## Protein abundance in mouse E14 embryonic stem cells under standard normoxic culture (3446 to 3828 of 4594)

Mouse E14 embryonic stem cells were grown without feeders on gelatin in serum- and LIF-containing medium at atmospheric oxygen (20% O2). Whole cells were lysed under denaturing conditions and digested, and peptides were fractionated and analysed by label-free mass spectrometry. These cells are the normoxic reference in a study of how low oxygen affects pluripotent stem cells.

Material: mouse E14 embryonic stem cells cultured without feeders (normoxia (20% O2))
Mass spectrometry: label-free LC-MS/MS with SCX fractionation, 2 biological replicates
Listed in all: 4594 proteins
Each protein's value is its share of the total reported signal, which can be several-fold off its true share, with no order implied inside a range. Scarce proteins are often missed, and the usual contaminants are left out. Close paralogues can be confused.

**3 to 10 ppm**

| gene | protein id | description |
| --- | --- | --- |
| Aar2 | Q9D2V5 | Protein AAR2 homolog |
| Aars2 | Q14CH7 | Alanine--tRNA ligase, mitochondrial |
| Aarsd1 | Q3THG9 | Alanyl-tRNA editing protein Aarsd1 |
| Abcc4 | E9Q236 | ATP-binding cassette sub-family C member 4 |
| Abr | Q5SSL4 | Active breakpoint cluster region-related protein |
| Acadl | P51174 | Long-chain specific acyl-CoA dehydrogenase, mitochondrial |
| Acap2 | Q6ZQK5 | Arf-GAP with coiled-coil, ANK repeat and PH domain-containing protein 2 |
| Acot8 | P58137 | Acyl-coenzyme A thioesterase 8 |
| Actbl2 | Q8BFZ3 | Beta-actin-like protein 2 |
| Actn3 | O88990 | Alpha-actinin-3 |
| Actr5 | Q80US4 | Actin-related protein 5 |
| Adam17 | Q9Z0F8 | Disintegrin and metalloproteinase domain-containing protein 17 |
| Adat3 | Q6PAT0 | Probable inactive tRNA-specific adenosine deaminase-like protein 3 |
| Add1 | Q9QYC0 | Alpha-adducin |
| Add3 | Q9QYB5 | Gamma-adducin |
| Aebp2 | Q9Z248 | Zinc finger protein AEBP2 |
| Aftph | Q80WT5 | Aftiphilin |
| Ahsa2 | Q8N9S3 | Activator of 90 kDa heat shock protein ATPase homolog 2 |
| Akt2 | Q60823 | RAC-beta serine/threonine-protein kinase |
| Alas1 | Q8VC19 | 5-aminolevulinate synthase, non-specific, mitochondrial |
| Alkbh8 | Q80Y20 | tRNA (carboxymethyluridine(34)-5-O)-methyltransferase ALKBH8 |
| Anapc13 | Q8R034 | Anaphase-promoting complex subunit 13 |
| Ankmy2 | Q3TPE9 | Ankyrin repeat and MYND domain-containing protein 2 |
| Anxa3 | O35639 | Annexin A3 |
| Ap2s1 | P62743 | AP-2 complex subunit sigma |
| Ap3s1 | Q9DCR2 | AP-3 complex subunit sigma-1 |
| Ap3s2 | Q8BSZ2 | AP-3 complex subunit sigma-2 |
| Apoe | P08226 | Apolipoprotein E |
| Aptx | Q7TQC5 | Aprataxin |
| Arhgap12 | Q8C0D4 | Rho GTPase-activating protein 12 |
| Arhgap17 | Q3UIA2 | Rho GTPase-activating protein 17 |
| Arhgap32 | Q811P8 | Rho GTPase-activating protein 32 |
| Arhgef12 | Q8R4H2 | Rho guanine nucleotide exchange factor 12 |
| Arhgef18 | Q6P9R4 | Rho guanine nucleotide exchange factor 18 |
| Arl8a/Arl8b | Q8VEH3 | ADP-ribosylation factor-like protein 8A |
| Asb6 | Q91ZU1 | Ankyrin repeat and SOCS box protein 6 |
| Aspm | Q8CJ27 | Abnormal spindle-like microcephaly-associated protein homolog |
| Atp6v0d1 | P51863 | V-type proton ATPase subunit d 1 |
| Aven | Q9D9K3 | Cell death regulator Aven |
| Bag3 | Q9JLV1 | BAG family molecular chaperone regulator 3 |
| Bard1 | O70445 | BRCA1-associated RING domain protein 1 |
| Bcap31 | Q61335 | B-cell receptor-associated protein 31 |
| Bicral | Q8CHH5 | BRD4-interacting chromatin-remodeling complex-associated protein-like |
| Brcc3 | P46737 | Lys-63-specific deubiquitinase BRCC36 |
| Brd1 | G5E8P1 | Bromodomain-containing protein 1 |
| Brd7 | O88665 | Bromodomain-containing protein 7 |
| Cactin | Q9CS00 | Splicing factor Cactin |
| Casp8ap2 | Q9WUF3 | CASP8-associated protein 2 |
| Ccdc134 | Q8C7V8 | Coiled-coil domain-containing protein 134 |
| Ccdc88c | Q6VGS5 | Protein Daple |
| Ccnk | O88874 | Cyclin-K |
| Cdk5rap2 | Q8K389 | CDK5 regulatory subunit-associated protein 2 |
| Cdk5rap3 | Q99LM2 | CDK5 regulatory subunit-associated protein 3 |
| Cemip2 | Q5FWI3 | Cell surface hyaluronidase |
| Cenpc | P49452 | Centromere protein C |
| Cenpu | Q8C4M7 | Centromere protein U |
| Cep57 | Q8CEE0 | Centrosomal protein of 57 kDa |
| Cep97 | Q9CZ62 | Centrosomal protein of 97 kDa |
| Chtf18 | Q8BIW9 | Chromosome transmission fidelity protein 18 homolog |
| Clybl | Q8R4N0 | Citramalyl-CoA lyase, mitochondrial |
| Cmas | Q99KK2 | N-acylneuraminate cytidylyltransferase |
| Cmc1 | Q9CPZ8 | COX assembly mitochondrial protein homolog |
| Coa5 | Q99M07 | Cytochrome c oxidase assembly factor 5 |
| Coa6 | Q8BGD8 | Cytochrome c oxidase assembly factor 6 homolog |
| Cog5 | Q8C0L8 | Conserved oligomeric Golgi complex subunit 5 |
| Commd4 | Q9CQ02 | COMM domain-containing protein 4 |
| Commd9 | Q8K2Q0 | COMM domain-containing protein 9 |
| Cox7c | P17665 | Cytochrome c oxidase subunit 7C, mitochondrial |
| Cpped1 | Q8BFS6 | Serine/threonine-protein phosphatase CPPED1 |
| Crbn | Q8C7D2 | Protein cereblon |
| Ctc1 | Q5SUQ9 | CST complex subunit CTC1 |
| Ctps2 | P70303 | CTP synthase 2 |
| Ctsa | P16675 | Lysosomal protective protein |
| Ctu1 | Q99J10 | Cytoplasmic tRNA 2-thiolation protein 1 |
| Cul7 | Q8VE73 | Cullin-7 |
| Cwc22 | Q8C5N3 | Pre-mRNA-splicing factor CWC22 homolog |
| Cxxc1 | Q9CWW7 | CXXC-type zinc finger protein 1 |
| Cyria | Q8BHZ0 | CYFIP-related Rac1 interactor A |
| Ddx11 | Q6AXC6 | ATP-dependent DNA helicase DDX11 |
| Ddx59 | Q9DBN9 | Probable ATP-dependent RNA helicase DDX59 |
| Deptor | Q570Y9 | DEP domain-containing mTOR-interacting protein |
| Dffa | O54786 | DNA fragmentation factor subunit alpha |
| Dhx16 | G3X8X0 | Pre-mRNA-splicing factor ATP-dependent RNA helicase DHX16 |
| Dip2b | Q3UH60 | Disco-interacting protein 2 homolog B |
| Dis3l | Q8C0S1 | DIS3-like exonuclease 1 |
| Dis3l2 | Q8CI75 | DIS3-like exonuclease 2 |
| Dnaaf5 | B9EJR8 | Dynein axonemal assembly factor 5 |
| Dnajc5 | P60904 | DnaJ homolog subfamily C member 5 |
| Dnttip1 | Q99LB0 | Deoxynucleotidyltransferase terminal-interacting protein 1 |
| Dock1 | Q8BUR4 | Dedicator of cytokinesis protein 1 |
| Dock7 | Q8R1A4 | Dedicator of cytokinesis protein 7 |
| Dot1l | Q6XZL8 | Histone-lysine N-methyltransferase, H3 lysine-79 specific |
| Dpcd | Q8BPA8 | Protein DPCD |
| Dph1 | Q5NCQ5 | 2-(3-amino-3-carboxypropyl)histidine synthase subunit 1 |
| Dph3 | Q8K0W9 | Diphthamide biosynthesis protein 3 |
| Dpp9 | Q8BVG4 | Dipeptidyl peptidase 9 |
| Dsg2 | O55111 | Desmoglein-2 |
| Eif2ak2 | Q03963 | Interferon-induced, double-stranded RNA-activated protein kinase |
| Eipr1 | Q8K0G5 | EARP and GARP complex-interacting protein 1 |
| Endog | O08600 | Endonuclease G, mitochondrial |
| Ep300 | B2RWS6 | Histone acetyltransferase p300 |
| Epn2 | Q8CHU3 | Epsin-2 |
| Ercc6 | F8VPZ5 | DNA excision repair protein ERCC-6 |
| Ess2 | O70279 | Splicing factor ESS-2 homolog |
| Esyt2 | Q3TZZ7 | Extended synaptotagmin-2 |
| Etfdh | Q921G7 | Electron transfer flavoprotein-ubiquinone oxidoreductase, mitochondrial |
| Exosc6 | Q8BTW3 | Exosome complex component MTR3 |
| Eya3 | P97480 | Protein phosphatase EYA3 |
| Ezh1 | P70351 | Histone-lysine N-methyltransferase EZH1 |
| Fads1 | Q920L1 | Acyl-CoA (8-3)-desaturase |
| Fam25a | Q8CF02 | Protein FAM25A |
| Fam83h | Q148V8 | Protein FAM83H |
| Fbxl18 | F8VQK6 | F-box and leucine-rich repeat protein 18 |
| Fbxo38 | Q8BMI0 | F-box only protein 38 |
| Fbxw8 | Q8BIA4 | F-box/WD repeat-containing protein 8 |
| Fech | P22315 | Ferrochelatase, mitochondrial |
| Fgd1 | P52734 | FYVE, RhoGEF and PH domain-containing protein 1 |
| Fis1 | Q9CQ92 | Mitochondrial fission 1 protein |
| Fryl | F8VQ05 | FRY like transcription coactivator |
| Ftl1 | P29391 | Ferritin light chain 1 |
| Gabpb2 | P81069 | GA-binding protein subunit beta-2 |
| Gatad1 | Q920S3 | GATA zinc finger domain-containing protein 1 |
| Gatd1 | Q8BFQ8 | Glutamine amidotransferase-like class 1 domain-containing protein 1 |
| Gbp2 | Q9Z0E6 | Guanylate-binding protein 2 |
| Gbx2 | P48031 | Homeobox protein GBX-2 |
| Ggct | Q9D7X8 | Gamma-glutamylcyclotransferase |
| Gltp | Q9JL62 | Glycolipid transfer protein |
| Gm14325 | A0A087WRL6 | Predicted gene 14325 |
| Gnai3/Gnao1 | Q9DC51 | Guanine nucleotide-binding protein G(i) subunit alpha-3 |
| Gnpda2 | Q9CRC9 | Glucosamine-6-phosphate deaminase 2 |
| Gns | Q8BFR4 | N-acetylglucosamine-6-sulfatase |
| Golga5 | Q9QYE6 | Golgin subfamily A member 5 |
| Golm1 | Q91XA2 | Golgi membrane protein 1 |
| Gpatch1 | Q9DBM1 | G patch domain-containing protein 1 |
| Gpatch11 | Q3UFS4 | G patch domain-containing protein 11 |
| Gpatch8 | A2A6A1 | G patch domain-containing protein 8 |
| Gpkow | Q56A08 | G-patch domain and KOW motifs-containing protein |
| Gprasp1 | Q5U4C1 | G-protein coupled receptor-associated sorting protein 1 |
| Grb7 | Q03160 | Growth factor receptor-bound protein 7 |
| Gripap1 | Q8VD04 | GRIP1-associated protein 1 |
| Gss | P51855 | Glutathione synthetase |
| Gtf2h4 | O70422 | General transcription factor IIH subunit 4 |
| Hagh | Q99KB8 | Hydroxyacylglutathione hydrolase, mitochondrial |
| Hars2 | Q99KK9 | Histidine--tRNA ligase, mitochondrial |
| Haus8 | Q99L00 | HAUS augmin-like complex subunit 8 |
| Hax1 | O35387 | HCLS1-associated protein X-1 |
| Hdac6 | Q9Z2V5 | Protein deacetylase HDAC6 |
| Hikeshi | Q9DD02 | Protein Hikeshi |
| Hint2 | Q9D0S9 | Adenosine 5'-monophosphoramidase HINT2 |
| Hook2 | Q7TMK6 | Protein Hook homolog 2 |
| Hpcal1/Hpca | P62748 | Hippocalcin-like protein 1 |
| Ice2 | Q3UZ18 | Little elongation complex subunit 2 |
| Ifitm2 | Q99J93 | Interferon-induced transmembrane protein 2 |
| Ifrd2 | Q9D8U0 | Interferon-related developmental regulator 2 |
| Ing3 | Q8VEK6 | Inhibitor of growth protein 3 |
| Itpr3 | P70227 | Inositol 1,4,5-trisphosphate-gated calcium channel ITPR3 |
| Itsn2 | Q9Z0R6 | Intersectin-2 |
| Kansl1 | Q80TG1 | KAT8 regulatory NSL complex subunit 1 |
| Kansl2 | Q8BQR4 | KAT8 regulatory NSL complex subunit 2 |
| Kansl3 | A2RSY1 | KAT8 regulatory NSL complex subunit 3 |
| Katna1 | Q9WV86 | Katanin p60 ATPase-containing subunit A1 |
| Kdm5a | Q3UXZ9 | Lysine-specific demethylase 5A |
| Kif1b/Kif1a | Q60575 | Kinesin-like protein KIF1B |
| Kit | P05532 | Mast/stem cell growth factor receptor Kit |
| Klc1 | O88447 | Kinesin light chain 1 |
| Klc2 | O88448 | Kinesin light chain 2 |
| Klf4 | Q60793 | Krueppel-like factor 4 |
| Kmt2a | P55200 | Histone-lysine N-methyltransferase 2A |
| Krt8 | P11679 | Keratin, type II cytoskeletal 8 |
| Lcmt1 | A2RTH5 | Leucine carboxyl methyltransferase 1 |
| Ldah | Q8BVA5 | Lipid droplet-associated hydrolase |
| Lemd3 | Q9WU40 | Inner nuclear membrane protein Man1 |
| Lonp2 | Q9DBN5 | Lon protease homolog 2, peroxisomal |
| Lsr | Q99KG5 | Lipolysis-stimulated lipoprotein receptor |
| Lxn | P70202 | Latexin |
| Lyplal1 | Q3UFF7 | Lysophospholipase-like protein 1 |
| Lyrm4 | Q8K215 | LYR motif-containing protein 4 |
| Lysmd2 | Q9D7V2 | LysM and putative peptidoglycan-binding domain-containing protein 2 |
| Maco1 | Q7TQE6 | Macoilin |
| Mafg | O54790 | Transcription factor MafG |
| Maged1 | Q9QYH6 | Melanoma-associated antigen D1 |
| Maged2 | Q9ER67 | Melanoma-associated antigen D1 |
| Man2b1 | O09159 | Lysosomal alpha-mannosidase |
| Map2k3 | O09110 | Dual specificity mitogen-activated protein kinase kinase 3 |
| Map2k7 | Q8CE90 | Dual specificity mitogen-activated protein kinase kinase 7 |
| Map3k7 | Q62073 | Mitogen-activated protein kinase kinase kinase 7 |
| Mapkapk3 | Q3UMW7 | MAP kinase-activated protein kinase 3 |
| Mcl1 | P97287 | Induced myeloid leukemia cell differentiation protein Mcl-1 homolog |
| Mcph1 | Q7TT79 | Microcephalin |
| Me1 | P06801 | NADP-dependent malic enzyme |
| Med12 | A2AGH6 | Mediator of RNA polymerase II transcription subunit 12 |
| Med4 | Q9CQA5 | Mediator of RNA polymerase II transcription subunit 4 |
| Mgmt | P26187 | Methylated-DNA--protein-cysteine methyltransferase |
| Mical1 | Q8VDP3 | [F-actin]-monooxygenase MICAL1 |
| Mideas | E9Q2I4 | Mitotic deacetylase associated SANT domain protein |
| Mier1 | Q5UAK0 | Mesoderm induction early response protein 1 |
| Mindy3 | Q9CV28 | Ubiquitin carboxyl-terminal hydrolase MINDY-3 |
| Mis18bp1 | Q80WQ8 | Mis18-binding protein 1 |
| Mocs3 | A2BDX3 | Adenylyltransferase and sulfurtransferase MOCS3 |
| Mprip | Q5SWZ5 | Myosin phosphatase Rho-interacting protein |
| Mrgbp | Q9DAT2 | MRG/MORF4L-binding protein |
| Mrpl10 | Q3TBW2 | Large ribosomal subunit protein uL10m |
| Mrpl28 | Q9D1B9 | Large ribosomal subunit protein bL28m |
| Mrpl32 | Q9DCI9 | Large ribosomal subunit protein bL32m |
| Mrpl43 | Q99N89 | Large ribosomal subunit protein mL43 |
| Mrpl54 | Q9CPW3 | Large ribosomal subunit protein mL54 |
| Mrps18c | Q8R2L5 | Small ribosomal subunit protein bS18m |
| Mt1 | P02802 | Metallothionein-1 |
| Mterf3 | Q8R3J4 | Transcription termination factor 3, mitochondrial |
| Mtmr2 | Q9Z2D1 | Phosphatidylinositol-3,5-bisphosphate 3-phosphatase MTMR2 |
| Mtmr9 | Q9Z2D0 | Myotubularin-related protein 9 |
| Mvk | Q9R008 | Mevalonate kinase |
| Nabp2 | Q8R2Y9 | SOSS complex subunit B1 |
| Nanp | Q9CPT3 | N-acylneuraminate-9-phosphatase |
| Ncdn | Q9Z0E0 | Neurochondrin |
| Ncln | Q8VCM8 | BOS complex subunit NCLN |
| Nde1 | Q9CZA6 | Nuclear distribution protein nudE homolog 1 |
| Ndrg3 | Q9QYF9 | Protein NDRG3 |
| Ndufb11 | O09111 | NADH dehydrogenase [ubiquinone] 1 beta subcomplex subunit 11, mitochondrial |
| Nefl | P08551 | Neurofilament light polypeptide |
| Nek9 | Q8K1R7 | Serine/threonine-protein kinase Nek9 |
| Nhlrc2 | Q8BZW8 | NHL repeat-containing protein 2 |
| Niban1 | Q3UW53 | Protein Niban 1 |
| Npat | Q8BMA5 | Protein NPAT |
| Nptn | P97300 | Neuroplastin |
| Nsmce2 | Q91VT1 | E3 SUMO-protein ligase NSE2 |
| Nsmce4a | G3XA30 | Non-structural maintenance of chromosomes element 4 |
| Nsun4 | Q9CZ57 | 5-cytosine rRNA methyltransferase NSUN4 |
| Nt5c3a | Q9D020 | Cytosolic 5'-nucleotidase 3A |
| Nt5dc1 | Q8C5P5 | 5'-nucleotidase domain-containing protein 1 |
| Nup42 | Q8CIC2 | Nucleoporin NUP42 |
| Odf2 | A3KGV1 | Outer dense fiber protein 2 |
| Ogfr | Q99PG2 | Opioid growth factor receptor |
| Otud7b | B2RUR8 | OTU domain-containing protein 7B |
| Oxnad1 | Q8VE38 | Oxidoreductase NAD-binding domain-containing protein 1 |
| Parvb | Q9ES46 | Beta-parvin |
| Paxip1 | Q6NZQ4 | PAX-interacting protein 1 |
| Pbx2 | O35984 | Pre-B-cell leukemia transcription factor 2 |
| Pcbp3 | P57722 | Poly(rC)-binding protein 3 |
| Pdxk | Q8K183 | Pyridoxal kinase |
| Pgm2 | Q7TSV4 | Phosphopentomutase |
| Pgrmc2 | Q80UU9 | Membrane-associated progesterone receptor component 2 |
| Pik3cb/Pik3cd | Q8BTI9 | Phosphatidylinositol 4,5-bisphosphate 3-kinase catalytic subunit beta isoform |
| Pinx1 | Q9CZX5 | PIN2/TERF1-interacting telomerase inhibitor 1 |
| Plcb4 | Q91UZ1 | Phosphoinositide phospholipase C |
| Plch1 | Q4KWH5 | 1-phosphatidylinositol 4,5-bisphosphate phosphodiesterase eta-1 |
| Plekhf1 | Q3TB82 | Pleckstrin homology domain-containing family F member 1 |
| Plod1 | Q9R0E2 | Procollagen-lysine,2-oxoglutarate 5-dioxygenase 1 |
| Pnpla6 | Q3TRM4 | Patatin-like phospholipase domain-containing protein 6 |
| Poglut1 | Q8BYB9 | Protein O-glucosyltransferase 1 |
| Polb | Q8K409 | DNA polymerase beta |
| Polr1f | Q78WZ7 | DNA-directed RNA polymerase I subunit RPA43 |
| Polr3c | Q9D483 | DNA-directed RNA polymerase III subunit RPC3 |
| Ppcdc | Q8BZB2 | Phosphopantothenoylcysteine decarboxylase |
| Ppp1r18 | Q8BQ30 | Phostensin |
| Ppp1r9b | Q6R891 | Neurabin-2 |
| Pramex1 | Q9D4Z5 | Uncharacterized protein |
| Prkag1 | O54950 | 5'-AMP-activated protein kinase subunit gamma-1 |
| Prodh | Q9WU79 | Proline dehydrogenase 1, mitochondrial |
| Prr12 | E9PYL2 | Proline-rich protein 12 |
| Psme3ip1 | Q91WE2 | PSME3-interacting protein |
| Psmg2 | Q9EST4 | Proteasome assembly chaperone 2 |
| Pten | O08586 | Phosphatidylinositol 3,4,5-trisphosphate 3-phosphatase and dual-specificity protein phosphatase PTEN |
| Ptms | Q9D0J8 | Parathymosin |
| Pttg1 | Q9CQJ7 | Securin |
| Pus7l | Q8CE46 | Pseudouridylate synthase PUS7L |
| Q5EBG8 | Q5EBG8 | Uncharacterized protein C1orf50 homolog |
| Q8BGC1 | Q8BGC1 | UPF0489 protein C5orf22 homolog |
| Qrsl1 | Q9CZN8 | Glutamyl-tRNA(Gln) amidotransferase subunit A, mitochondrial |
| Rab31 | Q921E2 | Ras-related protein Rab-31 |
| Rabep1 | O35551 | Rab GTPase-binding effector protein 1 |
| Rad18 | Q9QXK2 | E3 ubiquitin-protein ligase RAD18 |
| Rad54l2 | Q99NG0 | Helicase ARIP4 |
| Ralbp1 | Q62172 | RalA-binding protein 1 |
| Ralgps2 | Q9ERD6 | Ras-specific guanine nucleotide-releasing factor RalGPS2 |
| Ranbp17 | Q99NF8 | Ran-binding protein 17 |
| Rasip1 | Q3U0S6 | Ras-interacting protein 1 |
| Rbm33 | Q9CXK9 | RNA-binding protein 33 |
| Rbms1 | Q91W59 | RNA-binding motif, single-stranded-interacting protein 1 |
| Rex2 | A2AWF2 | Reduced expression 2 |
| Rnf10 | Q3UIW5 | E3 ubiquitin-protein ligase RNF10 |
| Rnf138 | Q9CQE0 | E3 ubiquitin-protein ligase RNF138 |
| Rnf25 | Q9QZR0 | E3 ubiquitin-protein ligase RNF25 |
| Rnf7 | Q9WTZ1 | RING-box protein 2 |
| Rock1 | P70335 | Rho-associated protein kinase 1 |
| Rptor | Q8K4Q0 | Regulatory-associated protein of mTOR |
| Saal1 | Q9D2C2 | Protein SAAL1 |
| Samd1 | D3YXK1 | Sterile alpha motif domain-containing protein 1 |
| Scamp1 | Q8K021 | Secretory carrier-associated membrane protein 1 |
| Scarb2 | O35114 | Lysosome membrane protein 2 |
| Scfd2 | Q8BTY8 | Sec1 family domain-containing protein 2 |
| Scly | Q9JLI6 | Selenocysteine lyase |
| Sec61b | Q9CQS8 | Protein transport protein Sec61 subunit beta |
| Septin3 | Q9Z1S5 | Neuronal-specific septin-3 |
| Shroom2 | A2ALU4 | Protein Shroom2 |
| Sik3 | Q6P4S6 | Serine/threonine-protein kinase SIK3 |
| Sin3b | Q62141 | Paired amphipathic helix protein Sin3b |
| Slc12a2 | P55012 | Solute carrier family 12 member 2 |
| Slc12a7 | Q9WVL3 | Solute carrier family 12 member 7 |
| Slc25a11 | Q9CR62 | Mitochondrial 2-oxoglutarate/malate carrier protein |
| Smap1 | Q91VZ6 | Stromal membrane-associated protein 1 |
| Smarcc2 | Q6PDG5 | SWI/SNF complex subunit SMARCC2 |
| Smarcd2 | Q99JR8 | SWI/SNF-related matrix-associated actin-dependent regulator of chromatin subfamily D member 2 |
| Smtn | Q921U8 | Smoothelin |
| Smyd3 | Q9CWR2 | Histone-lysine N-methyltransferase SMYD3 |
| Snap47 | Q8R570 | Synaptosomal-associated protein 47 |
| Snapc4 | Q8BP86 | snRNA-activating protein complex subunit 4 |
| Sntb2 | Q61235 | Beta-2-syntrophin |
| Snx12 | O70493 | Sorting nexin-12 |
| Snx4 | Q91YJ2 | Sorting nexin-4 |
| Spast | Q9QYY8 | Spastin |
| Specc1l | Q2KN98 | Cytospin-A |
| Spout1 | Q3UHX9 | 28S rRNA (uridine-N(3))-methyltransferase |
| Srgap2 | Q91Z67 | SLIT-ROBO Rho GTPase-activating protein 2 |
| Stat1 | P42225 | Signal transducer and activator of transcription 1 |
| Strip1 | Q8C079 | Striatin-interacting protein 1 |
| Stx18 | Q8VDS8 | Syntaxin-18 |
| Stx7 | O70439 | Syntaxin-7 |
| Styxl2 | Q148W8 | Serine/threonine/tyrosine-interacting-like protein 2 |
| Sufu | Q9Z0P7 | Suppressor of fused homolog |
| Taco1 | Q8K0Z7 | Translational activator of cytochrome c oxidase 1 |
| Tango6 | Q8C3S2 | Transport and Golgi organization protein 6 homolog |
| Tars2 | Q3UQ84 | Threonine--tRNA ligase, mitochondrial |
| Tbc1d10a | P58802 | TBC1 domain family member 10A |
| Tbl1xr1 | Q8BHJ5 | F-box-like/WD repeat-containing protein TBL1XR1 |
| Tdrd3 | Q91W18 | Tudor domain-containing protein 3 |
| Tefm | Q5SSK3 | Transcription elongation factor, mitochondrial |
| Terf1 | P70371 | Telomeric repeat-binding factor 1 |
| Tfeb | Q9R210 | Transcription factor EB |
| Thg1l | Q9CY52 | Probable tRNA(His) guanylyltransferase |
| Timm10b | Q9WV96 | Mitochondrial import inner membrane translocase subunit Tim10 B |
| Timm21 | Q8CCM6 | Mitochondrial import inner membrane translocase subunit Tim21 |
| Tjap1 | Q9DCD5 | Tight junction-associated protein 1 |
| Tk1 | P04184 | Thymidine kinase, cytosolic |
| Tmed2 | Q9R0Q3 | Transmembrane emp24 domain-containing protein 2 |
| Tmem11 | Q8BK08 | Transmembrane protein 11, mitochondrial |
| Tmtc3 | Q8BRH0 | Protein O-mannosyl-transferase TMTC3 |
| Tnrc6b | Q8BKI2 | Trinucleotide repeat-containing gene 6B protein |
| Tom1l1 | Q923U0 | TOM1-like protein 1 |
| Tonsl | Q6NZL6 | Tonsoku-like protein |
| Tor1b | Q9ER41 | Torsin-1B |
| Tp53bp2 | Q8CG79 | Apoptosis-stimulating of p53 protein 2 |
| Tp53rkb | Q99PW4 | EKC/KEOPS complex subunit Tp53rkb |
| Trh | Q62361 | Pro-thyrotropin-releasing hormone |
| Trim2 | Q9ESN6 | Tripartite motif-containing protein 2 |
| Trim27 | Q62158 | Zinc finger protein RFP |
| Triobp | Q99KW3 | TRIO and F-actin-binding protein |
| Trir | Q9D735 | Telomerase RNA component interacting RNase |
| Trmt11 | Q9CWH5 | tRNA (guanine(10)-N(2))-methyltransferase TRMT11 |
| Trmt61a | Q80XC2 | tRNA (adenine(58)-N(1))-methyltransferase catalytic subunit TRMT61A |
| Tsen2 | Q6P7W5 | tRNA-splicing endonuclease subunit Sen2 |
| Ttn | A2ASS6 | Titin |
| Tulp3 | O88413 | Tubby-related protein 3 |
| Tyw1 | Q8BJM7 | S-adenosyl-L-methionine-dependent tRNA 4-demethylwyosine synthase TYW1 |
| Ube2h | P62257 | Ubiquitin-conjugating enzyme E2 H |
| Ube2q1 | Q7TSS2 | Ubiquitin-conjugating enzyme E2 Q1 |
| Ube2q2 | Q8K2Z8 | Ubiquitin-conjugating enzyme E2 Q2 |
| Ube3c | Q80U95 | Ubiquitin-protein ligase E3C |
| Ubn2 | Q80WC1 | Ubinuclein-2 |
| Uimc1 | Q5U5Q9 | BRCA1-A complex subunit RAP80 |
| Usp16 | Q99LG0 | Ubiquitin carboxyl-terminal hydrolase 16 |
| Vipas39 | Q8BGQ1 | Spermatogenesis-defective protein 39 homolog |
| Vps33a | Q9D2N9 | Vacuolar protein sorting-associated protein 33A |
| Vps50 | Q8CI71 | Syndetin |
| Vps53 | Q8CCB4 | Vacuolar protein sorting-associated protein 53 homolog |
| Washc4 | Q3UMB9 | WASH complex subunit 4 |
| Wdr11 | Q8K1X1 | WD repeat-containing protein 11 |
| Wdr59 | Q8C0M0 | GATOR2 complex protein WDR59 |
| Wdr6 | Q99ME2 | tRNA (34-2'-O)-methyltransferase regulator WDR6 |
| Wdr76 | A6PWY4 | WD repeat-containing protein 76 |
| Wdr89 | Q9D0R9 | WD repeat-containing protein 89 |
| Yif1b | Q9CX30 | Protein YIF1B |
| Yju2 | Q9D6J3 | Splicing factor YJU2 |
| Zbtb11 | G5E8B9 | Zinc finger and BTB domain-containing protein 11 |
| Zdbf2 | Q5SS00 | DBF4-type zinc finger-containing protein 2 homolog |
| Zfand6 | Q9DCH6 | AN1-type zinc finger protein 6 |
| Zfp1005 | A2AU83 | Zinc finger protein 1005 |
| Zfp459 | Q8BZ17 | Zinc finger protein 459 |
| Zfp809 | G3X9G7 | Zinc finger protein 809 |
| Zfx | P17012 | Zinc finger X-chromosomal protein |
| Znf346 | Q9R0B7 | Zinc finger protein 346 |
| Znf740 | Q6NZQ6 | Zinc finger protein 740 |
| Zranb3 | Q6NZP1 | DNA annealing helicase and endonuclease ZRANB3 |